# Down-regulator of transcription 1 (DR1) in Sus scrofa

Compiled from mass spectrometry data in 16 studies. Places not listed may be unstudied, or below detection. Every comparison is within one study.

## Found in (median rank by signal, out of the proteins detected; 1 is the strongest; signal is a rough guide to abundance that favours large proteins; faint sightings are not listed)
- pancreatic ductal organoids	#1100 of 8300 (1 study)
- longissimus dorsi muscle	#1300 of 5100 (1 study)
- lung	#1300 of 4600 (1 study)
- peripheral blood mononuclear cells	#1200 of 2800 (1 study)
- pancreas	#2000 of 6500 (2 studies, 1900 to 2100)
- lung	#1600 of 4200 (2 studies, 1600 to 1700)
- liver	#2000 of 5600 (1 study)
- ileum	#1700 of 3300 (1 study)
- distal colon	#1700 of 3200 (1 study)
- granulosa cells	#2000 of 4300 (1 study)
- heart left ventricle	#1900 of 3500 (1 study)
- lung lower lobe	#1900 of 3200 (1 study)
- lung upper lobe	#1800 of 2900 (1 study)
- airway leukocytes	#1700 of 2400 (1 study)
- endometrium	#2700 of 5100 (1 study)
- left ventricle	#2800 of 5000 (1 study)
- right ventricle	#3000 of 5000 (1 study)
- right atrium	#3100 of 5200 (1 study)
- left atrium	#3400 of 5200 (1 study)
- caudate nucleus	#3600 of 5100 (1 study)

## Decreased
- 6 months vs 0 months old, large-body Lijiang pigs, in longissimus dorsi muscle of large-body Lijiang pigs: 3-fold (n=3)
- 6 months vs 0 months old, small-body Lijiang pigs, in longissimus dorsi muscle of small-body Lijiang pigs: 1.9-fold (n=3)